== Blue-native band 1 of Arabidopsis thylakoids: kea3-1 complemented with KEA3.2-GFP versus kea3-1 ==

KEA3 is a thylakoid K+/H+ antiporter that exports protons from the lumen and so tunes the proton motive force. Here the kea3-1 T-DNA mutant was compared with the same mutant carrying a GFP-tagged KEA3.2 splice form expressed from the native KEA3 promoter. Leaf thylakoids were solubilized with a mild detergent, separated by blue-native gel electrophoresis, and one band was analysed by mass spectrometry.

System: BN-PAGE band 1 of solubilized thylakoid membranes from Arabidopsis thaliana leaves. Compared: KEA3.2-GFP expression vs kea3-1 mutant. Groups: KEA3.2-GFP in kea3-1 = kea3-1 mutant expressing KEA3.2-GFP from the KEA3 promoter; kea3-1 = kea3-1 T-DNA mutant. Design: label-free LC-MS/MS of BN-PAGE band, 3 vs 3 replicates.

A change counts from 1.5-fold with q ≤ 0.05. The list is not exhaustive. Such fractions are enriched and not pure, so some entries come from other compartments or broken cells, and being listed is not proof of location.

Of 456 proteins tested, 1 was higher and none lower in “KEA3.2-GFP in kea3-1” than in “kea3-1”.

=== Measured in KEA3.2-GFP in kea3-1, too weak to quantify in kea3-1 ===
K(+) efflux antiporter 3, chloroplastic (KEA3): 3/3 replicates.

KEA3 reappears in this band only in the complemented line and is not detected in the mutant.